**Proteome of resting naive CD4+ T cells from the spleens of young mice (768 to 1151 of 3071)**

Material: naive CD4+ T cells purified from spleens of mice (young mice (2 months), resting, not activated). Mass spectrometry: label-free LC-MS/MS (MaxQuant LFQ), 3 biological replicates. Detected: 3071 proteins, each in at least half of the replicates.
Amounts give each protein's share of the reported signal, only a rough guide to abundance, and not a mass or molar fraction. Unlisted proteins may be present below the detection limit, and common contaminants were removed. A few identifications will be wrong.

| symbol | protein name | amount (ppm) | seen in |
| --- | --- | --- | --- |
| Actl6a | Actin-like protein 6A | 150 | 3/3 |
| Qars1 | Glutamine--tRNA ligase | 150 | 3/3 |
| Baz1b | Tyrosine-protein kinase BAZ1B | 150 | 3/3 |
| Smarcc1 | SWI/SNF complex subunit SMARCC1 | 150 | 3/3 |
| Sucla2 | Succinate--CoA ligase [ADP-forming] subunit beta, mitochondrial | 150 | 3/3 |
| Abce1 | ATP-binding cassette sub-family E member 1 | 150 | 3/3 |
| Lsm6 | U6 snRNA-associated Sm-like protein LSm6 | 150 | 3/3 |
| Rab10 | Ras-related protein Rab-10 | 150 | 3/3 |
| Spr | Sepiapterin reductase | 150 | 3/3 |
| Gsdma | Gasdermin-A | 150 | 2/3 |
| Vps35 | Vacuolar protein sorting-associated protein 35 | 150 | 3/3 |
| G6pdx | Glucose-6-phosphate 1-dehydrogenase X | 140 | 3/3 |
| Srsf5 | Serine/arginine-rich splicing factor 5 | 140 | 3/3 |
| Kcnab2 | Voltage-gated potassium channel subunit beta-2 | 140 | 3/3 |
| Nsun2 | RNA cytosine C(5)-methyltransferase NSUN2 | 140 | 3/3 |
| Anxa7 | Annexin A7 | 140 | 3/3 |
| Nup93 | Nuclear pore complex protein Nup93 | 140 | 3/3 |
| Dlst | Dihydrolipoyllysine-residue succinyltransferase component of 2-oxoglutarate dehydrogenase complex, mitochondrial | 140 | 3/3 |
| Capns1 | Calpain small subunit 1 | 140 | 3/3 |
| Cd3e | T-cell surface glycoprotein CD3 epsilon chain | 140 | 3/3 |
| Eif2s2 | Eukaryotic translation initiation factor 2 subunit 2 | 140 | 3/3 |
| Cdc5l | Cell division cycle 5-like protein | 140 | 3/3 |
| Bin1 | Myc box-dependent-interacting protein 1 | 140 | 3/3 |
| Cstb | Cystatin-B | 140 | 3/3 |
| Nsf | Vesicle-fusing ATPase | 140 | 3/3 |
| Psmd7 | 26S proteasome non-ATPase regulatory subunit 7 | 140 | 3/3 |
| Lcp2 | Lymphocyte cytosolic protein 2 | 140 | 3/3 |
| Tmod3 | Tropomodulin-3 | 140 | 3/3 |
| Mtpn | Myotrophin | 140 | 3/3 |
| Tmsb15b2 | Thymosin beta OS | 140 | 3/3 |
| H2ac21 | Histone H2A type 2-B | 140 | 3/3 |
| Ptpa | Serine/threonine-protein phosphatase 2A activator | 140 | 3/3 |
| Tomm34 | Mitochondrial import receptor subunit TOM34 | 140 | 3/3 |
| Pdhb | Pyruvate dehydrogenase E1 component subunit beta, mitochondrial | 140 | 3/3 |
| Mcm3 | DNA replication licensing factor MCM3 | 140 | 3/3 |
| Eif3m | Eukaryotic translation initiation factor 3 subunit M | 140 | 3/3 |
| Snrpb2 | U2 small nuclear ribonucleoprotein B'' | 140 | 3/3 |
| Prpf31 | U4/U6 small nuclear ribonucleoprotein Prp31 | 140 | 3/3 |
| Atp5f1d | ATP synthase F(1) complex subunit delta, mitochondrial | 140 | 3/3 |
| Oxct1 | Succinyl-CoA:3-ketoacid coenzyme A transferase 1, mitochondrial | 140 | 3/3 |
| Cnp | 2',3'-cyclic-nucleotide 3'-phosphodiesterase | 130 | 3/3 |
| Lsm8 | U6 snRNA-associated Sm-like protein LSm8 | 130 | 3/3 |
| Psmd5 | 26S proteasome non-ATPase regulatory subunit 5 | 130 | 3/3 |
| Znf22 | Zinc finger protein 22 | 130 | 3/3 |
| Etfb | Electron transfer flavoprotein subunit beta | 130 | 3/3 |
| Blvra | Biliverdin reductase A | 130 | 3/3 |
| Inpp5d | Phosphatidylinositol 3,4,5-trisphosphate 5-phosphatase 1 | 130 | 3/3 |
| Gmps | GMP synthase [glutamine-hydrolyzing] | 130 | 3/3 |
| Hadh | Hydroxyacyl-coenzyme A dehydrogenase, mitochondrial | 130 | 3/3 |
| Slc25a11 | Mitochondrial 2-oxoglutarate/malate carrier protein | 130 | 3/3 |
| Smarcc2 | SWI/SNF complex subunit SMARCC2 | 130 | 3/3 |
| Lgals9 | Galectin-9 | 130 | 3/3 |
| Atp5mf | ATP synthase F(0) complex subunit f, mitochondrial | 130 | 3/3 |
| Casp8 | Caspase-8 | 130 | 3/3 |
| Poldip3 | Polymerase delta-interacting protein 3 | 130 | 3/3 |
| Rab6a | Ras-related protein Rab-6A | 130 | 3/3 |
| U2surp | U2 snRNP-associated SURP motif-containing protein | 130 | 3/3 |
| Fis1 | Mitochondrial fission 1 protein | 130 | 3/3 |
| Pgls | 6-phosphogluconolactonase | 130 | 3/3 |
| Rpa1 | Replication protein A 70 kDa DNA-binding subunit | 130 | 3/3 |
| Tcf7 | Transcription factor 7 | 130 | 3/3 |
| Eif3g | Eukaryotic translation initiation factor 3 subunit G | 130 | 3/3 |
| Rpl36 | Large ribosomal subunit protein eL36 | 130 | 3/3 |
| Phpt1 | 14 kDa phosphohistidine phosphatase | 130 | 3/3 |
| Chmp4b | Charged multivesicular body protein 4b | 130 | 3/3 |
| Glo1 | Lactoylglutathione lyase | 130 | 3/3 |
| Nup85 | Nuclear pore complex protein Nup85 | 130 | 3/3 |
| Npm3 | Nucleoplasmin-3 | 130 | 3/3 |
| Gcn1 | Stalled ribosome sensor GCN1 | 130 | 3/3 |
| Supt6h | Transcription elongation factor SPT6 | 130 | 3/3 |
| RTRAF | RNA transcription, translation and transport factor protein | 130 | 3/3 |
| Erap1 | Endoplasmic reticulum aminopeptidase 1 | 130 | 3/3 |
| Atp5pf | ATP synthase peripheral stalk subunit F6, mitochondrial | 130 | 3/3 |
| Rasal3 | RAS protein activator like-3 | 130 | 3/3 |
| Etf1 | Eukaryotic peptide chain release factor subunit 1 | 130 | 3/3 |
| Nutf2 | Nuclear transport factor 2 | 130 | 3/3 |
| Pnkp | Bifunctional polynucleotide phosphatase/kinase | 130 | 3/3 |
| Rbm8a | RNA-binding protein 8A | 130 | 3/3 |
| Dnpep | Aspartyl aminopeptidase | 130 | 3/3 |
| Celf2 | CUGBP Elav-like family member 2 | 130 | 3/3 |
| Ckb | Creatine kinase B-type | 130 | 3/3 |
| Ndufa10 | NADH dehydrogenase [ubiquinone] 1 alpha subcomplex subunit 10, mitochondrial | 130 | 3/3 |
| Tars1 | Threonine--tRNA ligase 1, cytoplasmic | 130 | 3/3 |
| Eloc | Elongin-C | 120 | 3/3 |
| Ccdc47 | PAT complex subunit CCDC47 | 120 | 3/3 |
| Bclaf1 | Bcl-2-associated transcription factor 1 | 120 | 3/3 |
| Nfkb1 | Nuclear factor NF-kappa-B p105 subunit | 120 | 3/3 |
| Ddost | Dolichyl-diphosphooligosaccharide--protein glycosyltransferase 48 kDa subunit | 120 | 3/3 |
| Letm1 | Mitochondrial proton/calcium exchanger protein | 120 | 3/3 |
| Prkcsh | Glucosidase 2 subunit beta | 120 | 3/3 |
| Dnajc9 | DnaJ homolog subfamily C member 9 | 120 | 3/3 |
| Ikzf3 | Zinc finger protein Aiolos | 120 | 3/3 |
| Tor1aip1 | Torsin-1A-interacting protein 1 | 120 | 3/3 |
| Ide | Insulin-degrading enzyme | 120 | 3/3 |
| Eif3h | Eukaryotic translation initiation factor 3 subunit H | 120 | 3/3 |
| Ppm1g | Protein phosphatase 1G | 120 | 3/3 |
| Apbb1ip | Amyloid beta A4 precursor protein-binding family B member 1-interacting protein | 120 | 3/3 |
| Cd247 | T-cell surface glycoprotein CD3 zeta chain | 120 | 3/3 |
| Ctbp1 | C-terminal-binding protein 1 | 120 | 3/3 |
| Akr1a1 | Aldo-keto reductase family 1 member A1 | 120 | 3/3 |
| Psmd12 | 26S proteasome non-ATPase regulatory subunit 12 | 120 | 3/3 |
| Sec31a | Protein transport protein Sec31A | 120 | 3/3 |
| Rangap1 | Ran GTPase-activating protein 1 | 120 | 3/3 |
| Tcerg1 | Transcription elongation regulator 1 | 120 | 3/3 |
| Psmc6 | 26S proteasome regulatory subunit 10B | 120 | 3/3 |
| Uqcrh | Cytochrome b-c1 complex subunit 6, mitochondrial | 120 | 3/3 |
| Ilf2 | Interleukin enhancer-binding factor 2 | 120 | 3/3 |
| Ndufa9 | NADH dehydrogenase [ubiquinone] 1 alpha subcomplex subunit 9, mitochondrial | 120 | 3/3 |
| Thoc5 | THO complex subunit 5 homolog | 120 | 3/3 |
| Vapa | Vesicle-associated membrane protein-associated protein A | 120 | 3/3 |
| Plrg1 | Pleiotropic regulator 1 | 120 | 3/3 |
| Arhgap4 | Rho GTPase-activating protein 4 OS | 120 | 3/3 |
| Ttn | Titin | 120 | 3/3 |
| Snrpa | U1 small nuclear ribonucleoprotein A | 120 | 3/3 |
| Parp3 | Protein mono-ADP-ribosyltransferase PARP3 | 120 | 3/3 |
| Cyb5b | Cytochrome b5 type B | 120 | 3/3 |
| Sart3 | Spliceosome associated factor 3, U4/U6 recycling protein | 120 | 3/3 |
| Usp7 | Ubiquitin carboxyl-terminal hydrolase 7 | 120 | 3/3 |
| Ddx6 | Probable ATP-dependent RNA helicase DDX6 | 120 | 3/3 |
| Jakmip3 | Janus kinase and microtubule-interacting protein 3 | 120 | 3/3 |
| Prkacb | cAMP-dependent protein kinase catalytic subunit beta | 120 | 3/3 |
| Mcm4 | DNA replication licensing factor MCM4 | 120 | 3/3 |
| Gars1 | Glycine--tRNA ligase | 120 | 3/3 |
| Hmgn1 | Non-histone chromosomal protein HMG-14 | 120 | 3/3 |
| Tnfaip8l2 | Tumor necrosis factor alpha-induced protein 8-like protein 2 | 120 | 3/3 |
| Rab5c | Ras-related protein Rab-5C | 120 | 3/3 |
| Timm13 | Mitochondrial import inner membrane translocase subunit Tim13 | 120 | 3/3 |
| Lrrfip1 | Leucine-rich repeat flightless-interacting protein 1 | 120 | 3/3 |
| Psmc3 | 26S proteasome regulatory subunit 6A | 120 | 3/3 |
| Eif6 | Eukaryotic translation initiation factor 6 | 120 | 3/3 |
| Glyr1 | Cytokine-like nuclear factor N-PAC | 110 | 3/3 |
| Atp5f1e | ATP synthase F(1) complex subunit epsilon, mitochondrial | 110 | 3/3 |
| Ctsd | Cathepsin D | 110 | 3/3 |
| Ttll12 | Tubulin--tyrosine ligase-like protein 12 | 110 | 3/3 |
| Prep | Prolyl endopeptidase | 110 | 3/3 |
| Aldh18a1 | Delta-1-pyrroline-5-carboxylate synthase | 110 | 3/3 |
| Rasgrp2 | RAS guanyl-releasing protein 2 | 110 | 3/3 |
| Pnp | Purine nucleoside phosphorylase | 110 | 3/3 |
| Prkd2 | Serine/threonine-protein kinase D2 | 110 | 3/3 |
| Gimap9 | GTPase IMAP family member 9 | 110 | 3/3 |
| Uqcrq | Cytochrome b-c1 complex subunit 8 | 110 | 3/3 |
| Cd3g | T-cell surface glycoprotein CD3 gamma chain | 110 | 3/3 |
| Prpf6 | Pre-mRNA-processing factor 6 | 110 | 3/3 |
| Polr2a | DNA-directed RNA polymerase II subunit RPB1 | 110 | 3/3 |
| Echs1 | Enoyl-CoA hydratase, mitochondrial | 110 | 3/3 |
| Smchd1 | Structural maintenance of chromosomes flexible hinge domain-containing protein 1 | 110 | 3/3 |
| Mcm5 | DNA replication licensing factor MCM5 | 110 | 3/3 |
| Pgm1 | Phosphoglucomutase-1 | 110 | 3/3 |
| Rab14 | Ras-related protein Rab-14 | 110 | 3/3 |
| Nolc1 | Nucleolar and coiled-body phosphoprotein 1 | 110 | 3/3 |
| Txnl1 | Thioredoxin-like protein 1 | 110 | 3/3 |
| Ube2d3 | Ubiquitin-conjugating enzyme E2 D3 | 110 | 3/3 |
| Pfkl | ATP-dependent 6-phosphofructokinase, liver type | 110 | 3/3 |
| Capg | Macrophage-capping protein | 110 | 3/3 |
| Acot2 | Acyl-coenzyme A thioesterase 2, mitochondrial | 110 | 3/3 |
| Lrrc47 | Leucine-rich repeat-containing protein 47 | 110 | 3/3 |
| Spn | Leukosialin | 110 | 3/3 |
| Gtpbp4 | GTP-binding protein 4 | 110 | 3/3 |
| Apeh | Acylamino-acid-releasing enzyme | 110 | 3/3 |
| Uqcrb | Cytochrome b-c1 complex subunit 7 | 110 | 3/3 |
| Pdcd6 | Programmed cell death protein 6 | 110 | 3/3 |
| Aifm1 | Apoptosis-inducing factor 1, mitochondrial | 110 | 3/3 |
| Sfxn1 | Sideroflexin-1 | 110 | 3/3 |
| Dlat | Dihydrolipoyllysine-residue acetyltransferase component of pyruvate dehydrogenase complex, mitochondrial | 110 | 3/3 |
| Sf3a2 | Splicing factor 3A subunit 2 | 110 | 3/3 |
| Eci1 | Enoyl-CoA delta isomerase 1, mitochondrial | 110 | 3/3 |
| Snx2 | Sorting nexin-2 | 110 | 3/3 |
| Edf1 | Endothelial differentiation-related factor 1 | 110 | 3/3 |
| Mcm2 | DNA replication licensing factor MCM2 | 110 | 3/3 |
| Pspc1 | Paraspeckle component 1 | 110 | 3/3 |
| Gnb2 | Guanine nucleotide-binding protein G(I)/G(S)/G(T) subunit beta-2 | 110 | 3/3 |
| Gltp | Glycolipid transfer protein | 110 | 3/3 |
| Ppp2r2a | Serine/threonine-protein phosphatase 2A 55 kDa regulatory subunit B alpha isoform | 110 | 3/3 |
| Actr1a | Alpha-centractin | 110 | 3/3 |
| Btf3 | Transcription factor BTF3 | 110 | 3/3 |
| Wars1 | Tryptophan--tRNA ligase, cytoplasmic | 110 | 3/3 |
| Eif4a2 | Eukaryotic initiation factor 4A-II | 110 | 3/3 |
| Nudc | Nuclear migration protein nudC | 110 | 3/3 |
| Nap1l1 | Nucleosome assembly protein 1-like 1 | 110 | 3/3 |
| Dgka | Diacylglycerol kinase alpha | 110 | 3/3 |
| Atp5mg | ATP synthase F(0) complex subunit g, mitochondrial | 110 | 3/3 |
| Bud31 | Protein BUD31 homolog | 100 | 3/3 |
| G3bp1 | Ras GTPase-activating protein-binding protein 1 | 100 | 3/3 |
| Psmb6 | Proteasome subunit beta type-6 | 100 | 3/3 |
| Prdx4 | Peroxiredoxin-4 | 100 | 3/3 |
| Hbb-bs | GLOBIN domain-containing protein OS | 100 | 3/3 |
| Sdhb | Succinate dehydrogenase [ubiquinone] iron-sulfur subunit, mitochondrial | 100 | 3/3 |
| Rap1gds1 | Rap1 GTPase-GDP dissociation stimulator 1 | 100 | 3/3 |
| Sugt1 | Protein SGT1 homolog | 100 | 3/3 |
| Gdi1 | Rab GDP dissociation inhibitor alpha | 100 | 3/3 |
| Sod2 | Superoxide dismutase [Mn], mitochondrial | 100 | 3/3 |
| Purb | Transcriptional regulator protein Pur-beta | 100 | 3/3 |
| Tmed10 | Transmembrane emp24 domain-containing protein 10 | 100 | 3/3 |
| Grk2 | Beta-adrenergic receptor kinase 1 | 100 | 3/3 |
| Vcl | Vinculin | 100 | 3/3 |
| Ehd3 | EH domain-containing protein 3 | 100 | 3/3 |
| Lars1 | Leucine--tRNA ligase, cytoplasmic | 100 | 3/3 |
| Ablim1 | Actin-binding LIM protein 1 | 100 | 3/3 |
| Wdr5 | WD repeat-containing protein 5 | 100 | 3/3 |
| Trmt112 | Multifunctional methyltransferase subunit TRM112-like protein | 100 | 3/3 |
| Nat10 | RNA cytidine acetyltransferase | 100 | 3/3 |
| Ppp1r12a | Protein phosphatase 1 regulatory subunit 12A | 100 | 3/3 |
| Iars1 | Isoleucine--tRNA ligase, cytoplasmic | 100 | 3/3 |
| Rrp12 | RRP12-like protein | 100 | 3/3 |
| Ncbp1 | Nuclear cap-binding protein subunit 1 | 100 | 3/3 |
| Igtp | Immunity-related GTPase family M protein 3 | 100 | 3/3 |
| Adss2 | Adenylosuccinate synthetase isozyme 2 | 100 | 3/3 |
| Glod4 | Glyoxalase domain-containing protein 4 | 99 | 3/3 |
| Abcf1 | ATP-binding cassette sub-family F member 1 | 99 | 3/3 |
| Ndufs3 | NADH dehydrogenase [ubiquinone] iron-sulfur protein 3, mitochondrial | 99 | 3/3 |
| Prpsap2 | Phosphoribosyl pyrophosphate synthase-associated protein 2 | 99 | 3/3 |
| Strap | Serine-threonine kinase receptor-associated protein | 99 | 3/3 |
| Sbds | Ribosome maturation protein SBDS | 98 | 3/3 |
| Acap1 | Arf-GAP with coiled-coil, ANK repeat and PH domain-containing protein 1 | 98 | 3/3 |
| Nup155 | Nuclear pore complex protein Nup155 | 98 | 3/3 |
| Cox7c | Cytochrome c oxidase subunit 7C, mitochondrial | 98 | 3/3 |
| Acads | Short-chain specific acyl-CoA dehydrogenase, mitochondrial | 98 | 3/3 |
| Sumo1 | Small ubiquitin-related modifier 1 | 98 | 3/3 |
| Aars1 | Alanine--tRNA ligase, cytoplasmic | 98 | 3/3 |
| Myh14 | Myosin-14 | 97 | 3/3 |
| Ndufv1 | NADH dehydrogenase [ubiquinone] flavoprotein 1, mitochondrial | 97 | 3/3 |
| Git2 | ARF GTPase-activating protein GIT2 | 97 | 3/3 |
| Idh3b | Isocitrate dehydrogenase | 97 | 3/3 |
| Ddx19a | ATP-dependent RNA helicase DDX19A | 97 | 3/3 |
| Nars1 | Asparagine--tRNA ligase, cytoplasmic | 97 | 3/3 |
| Ranbp3 | Ran-binding protein 3 | 97 | 3/3 |
| Cdv3 | Protein CDV3 | 97 | 3/3 |
| Sting1 | Stimulator of interferon genes protein | 96 | 3/3 |
| Ube2v1 | Ubiquitin-conjugating enzyme E2 variant 1 | 96 | 3/3 |
| Snrpc | U1 small nuclear ribonucleoprotein C | 96 | 3/3 |
| Ndufs2 | NADH dehydrogenase [ubiquinone] iron-sulfur protein 2, mitochondrial | 96 | 3/3 |
| Gpx4 | Phospholipid hydroperoxide glutathione peroxidase GPX4 | 96 | 3/3 |
| Nxf1 | Nuclear RNA export factor 1 | 96 | 3/3 |
| Sacm1l | Phosphatidylinositol-3-phosphatase SAC1 | 96 | 3/3 |
| Bptf | Bromodomain PHD finger transcription factor OS | 96 | 3/3 |
| Lnpep | Leucyl-cystinyl aminopeptidase | 96 | 3/3 |
| Atp5me | ATP synthase F(0) complex subunit e, mitochondrial | 96 | 3/3 |
| Lsm2 | U6 snRNA-associated Sm-like protein LSm2 | 95 | 3/3 |
| Pnn | Pinin | 95 | 3/3 |
| Mdp1 | Magnesium-dependent phosphatase 1 | 95 | 3/3 |
| Ppp6c | Serine/threonine-protein phosphatase 6 catalytic subunit | 95 | 3/3 |
| Sec11a | Signal peptidase complex catalytic subunit SEC11A | 95 | 3/3 |
| Gmfb | Glia maturation factor beta | 95 | 3/3 |
| Kif5b | Kinesin-1 heavy chain | 95 | 3/3 |
| Pds5b | Sister chromatid cohesion protein PDS5 homolog B | 95 | 3/3 |
| S100a13 | Protein S100-A13 | 95 | 3/3 |
| Trnt1 | CCA tRNA nucleotidyltransferase 1, mitochondrial | 94 | 3/3 |
| Naa15 | N-alpha-acetyltransferase 15, NatA auxiliary subunit | 94 | 3/3 |
| Csnk2a1 | Casein kinase II subunit alpha | 94 | 3/3 |
| Prpf4 | U4/U6 small nuclear ribonucleoprotein Prp4 | 94 | 3/3 |
| Map2k1 | Dual specificity mitogen-activated protein kinase kinase 1 | 94 | 3/3 |
| Wipf1 | WAS/WASL-interacting protein family member 1 | 94 | 3/3 |
| Pcna | Proliferating cell nuclear antigen | 93 | 3/3 |
| Ptprcap | Protein tyrosine phosphatase receptor type C-associated protein | 93 | 3/3 |
| Gls | Glutaminase kidney isoform, mitochondrial | 93 | 3/3 |
| Ppp1cb | Serine/threonine-protein phosphatase PP1-beta catalytic subunit | 93 | 3/3 |
| Isoc1 | Isochorismatase domain-containing protein 1 | 93 | 3/3 |
| Ephx1 | Epoxide hydrolase 1 | 92 | 3/3 |
| Cd6 | T-cell differentiation antigen CD6 | 92 | 3/3 |
| Trap1 | Heat shock protein 75 kDa, mitochondrial | 92 | 3/3 |
| Hpcal1 | Hippocalcin-like protein 1 | 92 | 3/3 |
| Rab8a | Ras-related protein Rab-8A | 92 | 3/3 |
| Nucks1 | Nuclear ubiquitous casein and cyclin-dependent kinase substrate 1 | 91 | 3/3 |
| Ppp6r1 | Serine/threonine-protein phosphatase 6 regulatory subunit 1 | 91 | 3/3 |
| Bzw2 | eIF5-mimic protein 1 | 91 | 3/3 |
| Nup153 | Nuclear pore complex protein Nup153 | 91 | 3/3 |
| Ptpn1 | Tyrosine-protein phosphatase non-receptor type 1 | 91 | 3/3 |
| Clint1 | Clathrin interactor 1 | 90 | 3/3 |
| Mtch2 | Mitochondrial carrier homolog 2 | 90 | 3/3 |
| Aimp1 | Aminoacyl tRNA synthase complex-interacting multifunctional protein 1 | 90 | 3/3 |
| Aldh2 | Aldehyde dehydrogenase, mitochondrial | 90 | 3/3 |
| Pcnp | PEST proteolytic signal-containing nuclear protein | 90 | 3/3 |
| Ptpn18 | Tyrosine-protein phosphatase non-receptor type 18 | 90 | 3/3 |
| Snrpf | Small nuclear ribonucleoprotein F | 90 | 3/3 |
| Caprin1 | Caprin-1 | 90 | 3/3 |
| Srm | Spermidine synthase | 89 | 3/3 |
| Fnbp1 | Formin-binding protein 1 | 89 | 3/3 |
| Add3 | Gamma-adducin | 89 | 3/3 |
| Arid1a | AT-rich interactive domain-containing protein 1A | 89 | 3/3 |
| Map4 | Microtubule-associated protein 4 | 89 | 3/3 |
| Cybc1 | Cytochrome b-245 chaperone 1 | 88 | 3/3 |
| Usp39 | Ubiquitin carboxyl-terminal hydrolase 39 | 88 | 3/3 |
| Ddx39a | ATP-dependent RNA helicase DDX39A | 88 | 3/3 |
| Kpna4 | Importin subunit alpha-3 | 88 | 3/3 |
| Cops4 | COP9 signalosome complex subunit 4 | 88 | 3/3 |
| Skp1 | S-phase kinase-associated protein 1 | 88 | 3/3 |
| Pdcd10 | Programmed cell death protein 10 | 88 | 3/3 |
| Clta | Clathrin light chain A | 88 | 3/3 |
| Srsf10 | Serine/arginine-rich splicing factor 10 | 88 | 3/3 |
| Ndufa8 | NADH dehydrogenase [ubiquinone] 1 alpha subcomplex subunit 8 | 88 | 3/3 |
| Srsf11 | RRM domain-containing protein OS | 88 | 3/3 |
| Bcat2 | Branched-chain-amino-acid aminotransferase, mitochondrial | 87 | 3/3 |
| Stk26 | Serine/threonine-protein kinase 26 | 86 | 3/3 |
| Chmp1b2 | Charged multivesicular body protein 1B2 | 86 | 3/3 |
| Cat | Catalase | 86 | 3/3 |
| Arf5 | ADP-ribosylation factor 5 | 86 | 3/3 |
| Surf6 | Surfeit locus protein 6 | 86 | 3/3 |
| Acot9 | Acyl-coenzyme A thioesterase 9, mitochondrial | 86 | 3/3 |
| Acyp1 | Acylphosphatase-1 | 85 | 3/3 |
| Frg1 | Protein FRG1 | 85 | 3/3 |
| Themis | Protein THEMIS | 85 | 3/3 |
| Ttc38 | Tetratricopeptide repeat protein 38 | 85 | 3/3 |
| Selenoh | Selenoprotein H | 85 | 3/3 |
| Znf207 | BUB3-interacting and GLEBS motif-containing protein ZNF207 | 85 | 3/3 |
| Chchd3 | MICOS complex subunit Mic19 | 84 | 3/3 |
| Tmem43 | Transmembrane protein 43 | 84 | 3/3 |
| Acss2 | Acetyl-coenzyme A synthetase, cytoplasmic | 84 | 3/3 |
| Rrp9 | U3 small nucleolar RNA-interacting protein 2 | 84 | 3/3 |
| Myg1 | MYG1 exonuclease | 84 | 3/3 |
| Eif5b | Eukaryotic translation initiation factor 5B | 84 | 3/3 |
| Eefsec | Selenocysteine-specific elongation factor | 84 | 3/3 |
| Ddx47 | Probable ATP-dependent RNA helicase DDX47 | 84 | 3/3 |
| Ogt | UDP-N-acetylglucosamine--peptide N-acetylglucosaminyltransferase 110 kDa subunit | 84 | 3/3 |
| Pabpn1 | Polyadenylate-binding protein 2 | 84 | 3/3 |
| Dpy30 | Protein dpy-30 homolog | 84 | 3/3 |
| Pip4k2a | Phosphatidylinositol 5-phosphate 4-kinase type-2 alpha | 84 | 3/3 |
| Fdxr | NADPH:adrenodoxin oxidoreductase, mitochondrial | 84 | 3/3 |
| Snap29 | Synaptosomal-associated protein 29 | 83 | 3/3 |
| Psme3ip1 | PSME3-interacting protein | 83 | 3/3 |
| Phf5a | PHD finger-like domain-containing protein 5A | 83 | 3/3 |
| Nckap1l | Nck-associated protein 1-like | 83 | 3/3 |
| Mtatp8 | ATP synthase F(0) complex subunit 8 | 83 | 3/3 |
| Rpl37 | Large ribosomal subunit protein eL37 | 83 | 3/3 |
| Rab2a | Ras-related protein Rab-2A | 82 | 3/3 |
| Esyt2 | Extended synaptotagmin-2 | 82 | 3/3 |
| Rnmt | mRNA cap guanine-N(7) methyltransferase | 82 | 3/3 |
| Ddx51 | ATP-dependent RNA helicase DDX51 | 82 | 3/3 |
| Snw1 | SNW domain-containing protein 1 | 81 | 3/3 |
| Eif3j1 | Eukaryotic translation initiation factor 3 subunit J-A | 81 | 3/3 |
| Ddx23 | DEAD (Asp-Glu-Ala-Asp) box polypeptide 23 OS | 80 | 3/3 |
| Glrx3 | Glutaredoxin-3 | 80 | 3/3 |
| Strn | Striatin | 80 | 3/3 |
| Sf3b6 | Splicing factor 3B subunit 6 | 80 | 3/3 |
| Hsdl1 | Inactive hydroxysteroid dehydrogenase-like protein 1 | 80 | 3/3 |
| Rps29 | Small ribosomal subunit protein uS14 | 80 | 3/3 |
| Dync2h1 | Cytoplasmic dynein 2 heavy chain 1 | 80 | 3/3 |
| Dis3 | Exosome complex exonuclease RRP44 | 80 | 3/3 |
| Lsm3 | U6 snRNA-associated Sm-like protein LSm3 | 80 | 3/3 |
| Trip12 | E3 ubiquitin-protein ligase TRIP12 | 80 | 3/3 |
| Cab39 | Calcium-binding protein 39 | 79 | 3/3 |
| Gimap1 | GTPase IMAP family member 1 | 79 | 3/3 |
| Pdk1 | [Pyruvate dehydrogenase (acetyl-transferring)] kinase isozyme 1, mitochondrial | 79 | 3/3 |
| Eif3k | Eukaryotic translation initiation factor 3 subunit K | 79 | 3/3 |
| Usp14 | Ubiquitin carboxyl-terminal hydrolase 14 | 79 | 3/3 |
| Lmna | Prelamin-A/C | 79 | 3/3 |
| Txnrd1 | Thioredoxin reductase 1, cytoplasmic | 79 | 3/3 |
| Ppp1r7 | Protein phosphatase 1 regulatory subunit 7 | 79 | 3/3 |
| Cops2 | COP9 signalosome complex subunit 2 | 79 | 3/3 |
| Capn2 | Calpain-2 catalytic subunit | 78 | 3/3 |
| Dnajc7 | DnaJ homolog subfamily C member 7 | 78 | 3/3 |
| Fam98b | Protein FAM98B | 78 | 3/3 |
| Arl6ip5 | PRA1 family protein 3 | 78 | 3/3 |
| Wdr43 | WD repeat-containing protein 43 | 78 | 3/3 |
| M6pr | Cation-dependent mannose-6-phosphate receptor | 77 | 3/3 |
| Aip | AH receptor-interacting protein | 77 | 3/3 |
| Mlec | Malectin | 77 | 3/3 |
| Yars1 | Tyrosine--tRNA ligase, cytoplasmic | 77 | 3/3 |
| Nup98 | Nuclear pore complex protein Nup98-Nup96 | 77 | 3/3 |
| Idh3g | Isocitrate dehydrogenase [NAD] subunit gamma 1, mitochondrial | 77 | 3/3 |
| Hsd17b4 | Peroxisomal multifunctional enzyme type 2 | 77 | 3/3 |
| Sart1 | U4/U6.U5 tri-snRNP-associated protein 1 | 77 | 3/3 |
| Gng5 | Guanine nucleotide-binding protein G(I)/G(S)/G(O) subunit gamma-5 | 77 | 3/3 |
| Apob | Apolipoprotein B-100 | 77 | 3/3 |
| Nhp2 | H/ACA ribonucleoprotein complex subunit 2 | 77 | 3/3 |
| Tmed9 | Transmembrane emp24 domain-containing protein 9 | 77 | 3/3 |
| Dnm1l | Dynamin-1-like protein | 76 | 3/3 |
| Pdia6 | Protein disulfide-isomerase A6 | 76 | 3/3 |
| Exosc10 | Exosome complex component 10 | 76 | 3/3 |
| Uso1 | General vesicular transport factor p115 | 76 | 3/3 |
| Prpf3 | U4/U6 small nuclear ribonucleoprotein Prp3 | 76 | 3/3 |
| QNG1 | Queuosine 5'-phosphate N-glycosylase/hydrolase | 76 | 3/3 |
| Smarcd2 | SWI/SNF-related matrix-associated actin-dependent regulator of chromatin subfamily D member 2 | 76 | 3/3 |
| Chtop | Chromatin target of PRMT1 protein | 75 | 3/3 |
| Tsr1 | Pre-rRNA-processing protein TSR1 homolog | 75 | 3/3 |
| Zyx | Zyxin | 75 | 3/3 |
| Thop1 | Thimet oligopeptidase | 75 | 3/3 |
| Gapvd1 | GTPase-activating protein and VPS9 domain-containing protein 1 | 75 | 3/3 |
| Cherp | Calcium homeostasis endoplasmic reticulum protein | 75 | 3/3 |
| Fen1 | Flap endonuclease 1 | 75 | 3/3 |
| Sympk | Symplekin | 75 | 3/3 |
| Uqcr10 | Cytochrome b-c1 complex subunit 9 | 75 | 3/3 |
| Arhgap25 | Rho GTPase-activating protein 25 | 74 | 3/3 |
| Hnrnpdl | Heterogeneous nuclear ribonucleoprotein D-like | 74 | 3/3 |
| Isoc2a | Isochorismatase domain-containing protein 2A | 74 | 3/3 |